## ENA2 (Sodium/potassium exporting P-type ATPase 2), Saccharomyces cerevisiae

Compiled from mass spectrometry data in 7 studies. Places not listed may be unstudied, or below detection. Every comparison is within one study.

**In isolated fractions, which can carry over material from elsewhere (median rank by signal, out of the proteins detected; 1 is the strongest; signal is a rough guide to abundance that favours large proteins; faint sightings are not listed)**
cultured cells, vacuolar membrane	rank 180 of 2600 (1 study)
cultured cells, chromatin	rank 680 of 4600 (1 study)
cultured cells, 12,000 g pellet	rank 650 of 3600 (1 study)
cultured cells, 6,000 g pellet	rank 760 of 4000 (1 study)
cultured cells, 3,000 g pellet	rank 860 of 3900 (1 study)
cultured cells, nucleus	rank 830 of 3400 (1 study)
cultured cells, 1,000 g pellet	rank 910 of 3900 (1 study)

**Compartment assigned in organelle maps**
plasma membrane	yeast cells

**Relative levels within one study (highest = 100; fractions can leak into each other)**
fractions of cultured cells: 6,000 g pellet 100, 3,000 g pellet 94, 12,000 g pellet 88, 1,000 g pellet 81, down to 78,000 g pellet 2

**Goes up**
30 min recovery vs YPE growth, wild type, in Saccharomyces cerevisiae cells: 3.2× (n=3)
2 h recovery vs YPE growth, wild type, in Saccharomyces cerevisiae cells: 4× (n=3)
5 h vs 0 h in sporulation medium, in diploid SK1 budding yeast cells: 1.9× (n=3)
10 h vs 0 h in sporulation medium, in diploid SK1 budding yeast cells: 2.1× (n=3)

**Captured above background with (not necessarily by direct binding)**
His-Hsc82 pull-down vs untagged strain pull-down, in cobalt-affinity pull-downs from UV-irradiated Saccharomyces cerevisiae W303 cells: quantified only in His-Hsc82 WT (n=3)